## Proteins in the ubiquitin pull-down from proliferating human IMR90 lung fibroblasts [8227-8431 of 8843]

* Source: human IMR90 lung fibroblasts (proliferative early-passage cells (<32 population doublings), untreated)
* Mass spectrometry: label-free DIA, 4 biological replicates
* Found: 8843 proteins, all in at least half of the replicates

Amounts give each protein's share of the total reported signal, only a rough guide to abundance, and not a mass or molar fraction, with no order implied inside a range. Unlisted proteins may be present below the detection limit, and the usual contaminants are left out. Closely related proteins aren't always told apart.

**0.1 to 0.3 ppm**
gene	protein_name
ACSS3	Acyl-CoA synthetase short-chain family member 3, mitochondrial
AGAP1	Arf-GAP with GTPase, ANK repeat and PH domain-containing protein 1
AHI1	Jouberin
AJUBA	LIM domain-containing protein ajuba
AP1S3	AP-1 complex subunit sigma-3
APBA3	Amyloid-beta A4 precursor protein-binding family A member 3
ARRB1	Beta-arrestin-1
ARRDC3	Arrestin domain-containing protein 3
ASTE1	Single-strand DNA endonuclease ASTE1
ATG4C	Cysteine protease ATG4C
ATP10A	Phospholipid-transporting ATPase VA
BACE2	Beta-secretase 2
BBS9	Protein PTHB1
BCDIN3D	RNA 5'-monophosphate methyltransferase
BRPF3	Bromodomain and PHD finger-containing protein 3
BTD	Biotinidase
C16orf87	UPF0547 protein C16orf87
C1RL	Complement C1r subcomponent-like protein
CCDC126	Coiled-coil domain-containing protein 126
CCNL2	Cyclin-L2
CDCA4	Cell division cycle-associated protein 4
CENPO	Centromere protein O
CEP57	Centrosomal protein of 57 kDa
CHFR	E3 ubiquitin-protein ligase CHFR
CIBAR1	CBY1-interacting BAR domain-containing protein 1
DEDD	Death effector domain-containing protein
DTWD1	tRNA-uridine aminocarboxypropyltransferase 1
DYNLT3	Dynein light chain Tctex-type 3
EEF2KMT	Protein-lysine N-methyltransferase EEF2KMT
ELFN2	Protein phosphatase 1 regulatory subunit 29
EML5	Echinoderm microtubule-associated protein-like 5
ERO1B	ERO1-like protein beta
FAAP20	Fanconi anemia core complex-associated protein 20
FES	FES proto-oncogene, tyrosine kinase
FGD6	FYVE, RhoGEF and PH domain-containing protein 6
FGFRL1	Fibroblast growth factor receptor-like 1
GGT1/GGT2P	Glutathione hydrolase 1 proenzyme
GTF2IRD1	General transcription factor II-I repeat domain-containing protein 1
GUCD1	Protein GUCD1
HDAC10	Polyamine deacetylase HDAC10
HELB	DNA helicase B
HEMK1	MTRF1L release factor glutamine methyltransferase
HOXB6	Homeobox protein Hox-B6
IFT20	Intraflagellar transport protein 20 homolog
IMPA2	Inositol monophosphatase 2
KCTD15	BTB/POZ domain-containing protein KCTD15
KIF21A	Kinesin-like protein KIF21A
KLHL17	Kelch-like protein 17
KLHL25	Kelch-like protein 25
L1RE1	LINE-1 retrotransposable element ORF1 protein
LRP8	Low-density lipoprotein receptor-related protein 8
LYST	Lysosomal-trafficking regulator
MAMDC2	MAM domain-containing protein 2
MAMLD1	Mastermind-like domain-containing protein 1
MAP3K1	Mitogen-activated protein kinase kinase kinase 1
MBLAC1	Metallo-beta-lactamase domain-containing protein 1
MCC	Colorectal mutant cancer protein
MEF2A	Myocyte-specific enhancer factor 2A
MFSD14B	Hippocampus abundant transcript-like protein 1
MIIP	Migration and invasion-inhibitory protein
MIS18BP1	Mis18-binding protein 1
MLLT10	Protein AF-10
NCOA6	Nuclear receptor coactivator 6
NEDD9	Enhancer of filamentation 1
NUDT8	Mitochondrial coenzyme A diphosphatase NUDT8
OSGIN1	Oxidative stress-induced growth inhibitor 1
PBX3	Pre-B-cell leukemia transcription factor 3
PELI2	E3 ubiquitin-protein ligase pellino homolog 2
PHF10	PHD finger protein 10
PIAS4	E3 SUMO-protein ligase PIAS4
PIGA	Phosphatidylinositol N-acetylglucosaminyltransferase subunit A
PJA1	E3 ubiquitin-protein ligase Praja-1
PLEKHH3	Pleckstrin homology domain-containing family H member 3
PRKD3	Serine/threonine-protein kinase D3
PRMT2	Protein arginine N-methyltransferase 2
PTGS2	Prostaglandin G/H synthase 2
RASGRF2	Ras-specific guanine nucleotide-releasing factor 2
RECQL4	ATP-dependent DNA helicase Q4
RELB	Transcription factor RelB
RTL6	Retrotransposon Gag-like protein 6
RXYLT1	Ribitol-5-phosphate xylosyltransferase 1
SGK1	Serine/threonine-protein kinase Sgk1
SH3RF3	E3 ubiquitin-protein ligase SH3RF3
SLC10A7	Sodium/bile acid cotransporter 7
SLC25A42	Mitochondrial coenzyme A transporter SLC25A42
SLC2A8	Solute carrier family 2, facilitated glucose transporter member 8
SMPD2	Sphingomyelin phosphodiesterase 2
SNTA1	Alpha-1-syntrophin
SNURF	SNRPN upstream reading frame protein
ST3GAL5	Lactosylceramide alpha-2,3-sialyltransferase
STK35	Serine/threonine-protein kinase 35
TBXA2R	Thromboxane A2 receptor
TESK1	Dual specificity testis-specific protein kinase 1
TFPT	TCF3 fusion partner
TMEM161B	Transmembrane protein 161B
TMEM39A	Transmembrane protein 39A
TNFRSF1B	Tumor necrosis factor receptor superfamily member 1B
TOPORS	E3 ubiquitin-protein ligase Topors
TTC31	Tetratricopeptide repeat protein 31
TTC33	Tetratricopeptide repeat protein 33
TWNK	Twinkle mtDNA helicase
TXNDC16	Thioredoxin domain-containing protein 16
VANGL2	Vang-like protein 2
VPS9D1	VPS9 domain-containing protein 1
VSIR	V-type immunoglobulin domain-containing suppressor of T-cell activation
YY1AP1	YY1-associated protein 1
ZBTB43	Zinc finger and BTB domain-containing protein 43
ZC3H3	Zinc finger CCCH domain-containing protein 3
ZCCHC17	Zinc finger CCHC domain-containing protein 17
ZMAT3	Zinc finger matrin-type protein 3
ZNF358	Zinc finger protein 358
ZNF507	Zinc finger protein 507
ZNF655	Zinc finger protein 655
ZSWIM6	Zinc finger SWIM domain-containing protein 6

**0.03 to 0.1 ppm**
symbol	name
ACACB	Acetyl-CoA carboxylase 2
ACP5	Tartrate-resistant acid phosphatase type 5
ADCY7	Adenylate cyclase type 7
ALDH1A3	Retinaldehyde dehydrogenase 3
ANKRD12	Ankyrin repeat domain-containing protein 12
APLF	Aprataxin and PNK-like factor
APOBEC3F	DNA dC->dU-editing enzyme APOBEC-3F
ARHGAP32	Rho GTPase-activating protein 32
ARL16	ADP-ribosylation factor-like protein 16
ARL4C	ADP-ribosylation factor-like protein 4C
ASB8	Ankyrin repeat and SOCS box protein 8
ASPHD1	Aspartate beta-hydroxylase domain-containing protein 1
BBS5	BBSome complex member BBS5
BRCA2	Breast cancer type 2 susceptibility protein
C1QTNF5	Complement C1q tumor necrosis factor-related protein 5
CASP8AP2	CASP8-associated protein 2
CCNF	Cyclin-F
CFLAR	CASP8 and FADD-like apoptosis regulator
CHSY3	Chondroitin sulfate synthase 3
CLTCL1	Clathrin heavy chain 2
DCAF4	DDB1- and CUL4-associated factor 4
DCP2	m7GpppN-mRNA hydrolase
DENND11	DENN domain-containing protein 11
DNAJC24	DnaJ homolog subfamily C member 24
DYNC2I1	Cytoplasmic dynein 2 intermediate chain 1
DYRK1B	Dual specificity tyrosine-phosphorylation-regulated kinase 1B
ERICH1	Glutamate-rich protein 1
EXO1	Exonuclease 1
FAM199X	Protein FAM199X
FANCB	Fanconi anemia group B protein
FOXJ2	Forkhead box protein J2
FOXN3	Forkhead box protein N3
GAB1	GRB2-associated-binding protein 1
GANC	Neutral alpha-glucosidase C
GXYLT2	Glucoside xylosyltransferase 2
HROB	Homologous recombination OB-fold protein
ICAM5	Intercellular adhesion molecule 5
INO80C	INO80 complex subunit C
JADE2	E3 ubiquitin-protein ligase Jade-2
JARID2	Protein Jumonji
KAT14	Cysteine-rich protein 2-binding protein
KIAA0586	Protein TALPID3
LIFR	Leukemia inhibitory factor receptor
LNX2	Ligand of Numb protein X 2
MAB21L2	Protein mab-21-like 2
MAOB	Amine oxidase [flavin-containing] B
MAST4	Microtubule-associated serine/threonine-protein kinase 4
MCTP2	Multiple C2 and transmembrane domain-containing protein 2
MFSD6	Major facilitator superfamily domain-containing protein 6
MREG	Melanoregulin
MTRF1L	Peptide chain release factor 1-like, mitochondrial
NAT9	Alpha/beta-tubulin-N-acetyltransferase 9
PCDHGA12	Protocadherin gamma-A12
PDE4B	3',5'-cyclic-AMP phosphodiesterase 4B
PITPNM2	Membrane-associated phosphatidylinositol transfer protein 2
PTPDC1	Protein tyrosine phosphatase domain-containing protein 1
RBMS1	RNA-binding motif, single-stranded-interacting protein 1
RBPMS2	RNA-binding protein with multiple splicing 2
RFXAP	Regulatory factor X-associated protein
RIMKLB	Beta-citrylglutamate synthase B
RNF166	E3 ubiquitin-protein ligase RNF166
RNF19A	E3 ubiquitin-protein ligase RNF19A
RNPEPL1	Aminopeptidase RNPEPL1
S100PBP	S100P-binding protein
SAMD11	Sterile alpha motif domain containing 11
SEPSECS	O-phosphoseryl-tRNA(Sec) selenium transferase
SFXN2	Sideroflexin-2
SGO1	Shugoshin 1
SSBP2	Single-stranded DNA-binding protein 2
STARD4	StAR-related lipid transfer protein 4
STRADB	STE20-related kinase adapter protein beta
TAFAZZIN	Tafazzin
TENT5A	Terminal nucleotidyltransferase 5A
THAP3	THAP domain-containing protein 3
THBS3	Thrombospondin-3
TMEM120B	Transmembrane protein 120B
TMEM50B	Transmembrane protein 50B
TNRC6C	Trinucleotide repeat-containing gene 6C protein
TRIM68	E3 ubiquitin-protein ligase TRIM68
TTF1	Transcription termination factor 1
UMAD1	UBAP1-MVB12-associated (UMA)-domain containing protein 1
VWA5A	von Willebrand factor A domain-containing protein 5A
WDCP	WD repeat and coiled-coil-containing protein
XIRP1	Xin actin-binding repeat-containing protein 1
ZKSCAN8	Zinc finger protein with KRAB and SCAN domains 8
ZNF302	Zinc finger protein 302
ZNF417	Zinc finger protein 417
ZNF469	Zinc finger protein 469
ZNF511	Zinc finger protein 511
ZNF740	Zinc finger protein 740
ZNF845	Zinc finger protein 845